**Rattus norvegicus Sumf2 (Sulfatase modifying factor 2) [A0A1W2Q645]**

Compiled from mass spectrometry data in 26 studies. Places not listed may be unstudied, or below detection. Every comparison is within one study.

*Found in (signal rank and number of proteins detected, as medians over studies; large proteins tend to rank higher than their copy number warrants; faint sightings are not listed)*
• bone marrow mesenchymal stromal cells — rank 2300 of 7300 (1 study)
• astrocytes — rank 1700 of 3700 (1 study)
• hippocampus — rank 2600 of 8500 (2 studies, 800 to 4400)
• RCS cells — rank 1700 of 3400 (1 study)
• cultured neuronal cells — rank 2500 of 6300 (1 study)
• testis — rank 2600 of 5600 (1 study)
• cardiomyocytes — rank 2400 of 4700 (2 studies, 2100 to 2600)
• Sertoli cells — rank 2300 of 4400 (1 study)
• R28 cells — rank 2300 of 4200 (1 study)
• liver — rank 2300 of 4100 (3 studies, 1700 to 2700)
• atrial cardiomyocytes — rank 2400 of 4400 (1 study)
• PC12 cells — rank 2300 of 3600 (1 study)
• NR8383 cells — rank 3100 of 6000 (1 study)
• spermatocytes — rank 2700 of 4300 (1 study)
• kidney — rank 3700 of 6500 (2 studies, 2900 to 4600)
• primitive heart tube — rank 3900 of 7100 (1 study)
• glomerulus — rank 3700 of 6200 (1 study)
• kidney tubules — rank 3700 of 5900 (1 study)
• lung — rank 4200 of 7600 (2 studies, 3200 to 5100)
• heart primordium — rank 4200 of 7200 (1 study)
• spinal cord — rank 4800 of 7100 (1 study)
• INS-1E cells — rank 6000 of 10000 (1 study)

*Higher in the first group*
• Tbx18 transduction vs GFP transduction, in neonatal rat ventricular myocytes in culture: 1.6x (n=5)

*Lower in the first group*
• angiotumoroid (tumor cells plus microvascular fragments) vs tumor cell spheroid, in angiotumoroids of primary rat breast tumor cells co-cultured with adipose-derived microvascular fragments in low-attachment culture vs spheroids of primary rat breast tumor cells grown in low-attachment culture: 1.6x (n=4)
• thapsigargin 200 nM (4 h) vs untreated, in rat INS-1E insulinoma cells: 3.7x (n=2)
• thapsigargin 200 nM (16 h) vs untreated, in rat INS-1E insulinoma cells: 14x (n=2)
• thapsigargin 200 nM (24 h) vs untreated, in rat INS-1E insulinoma cells: 16x (n=2)